== POLR2E, DNA-directed RNA polymerase II subunit E in Sus scrofa [A0A287BMD4] ==

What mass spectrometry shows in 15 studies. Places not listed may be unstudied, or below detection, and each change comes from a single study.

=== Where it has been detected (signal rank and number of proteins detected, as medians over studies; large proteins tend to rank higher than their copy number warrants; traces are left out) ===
- stomach fundus  #540 of 2400 (1 study)
- ileum  #910 of 3300 (1 study)
- pancreatic ductal organoids  #1500 of 8300 (1 study)
- endometrium  #1300 of 5100 (1 study)
- peripheral blood mononuclear cells  #1000 of 2800 (1 study)
- duodenum  #1200 of 3500 (1 study)
- stomach pylorus  #1400 of 3000 (1 study)
- lung  #1800 of 4600 (1 study)
- proximal colon  #1600 of 3500 (1 study)
- pancreas  #2300 of 6500 (2 studies, 1600 to 3100)
- anterior pituitary cells  #2500 of 6400 (1 study)
- cecum  #1900 of 3500 (1 study)
- lung  #2800 of 6100 (1 study)
- liver  #2700 of 5600 (1 study)
- granulosa cells  #2600 of 4300 (1 study)
- cerebral cortex  #2900 of 4600 (1 study)
- pituitary gland  #3500 of 6400 (1 study)
- left atrium  #3300 of 5200 (1 study)
- right ventricle  #3400 of 5000 (1 study)
- longissimus dorsi muscle  #3500 of 5100 (1 study)
- right atrium  #3500 of 5200 (1 study)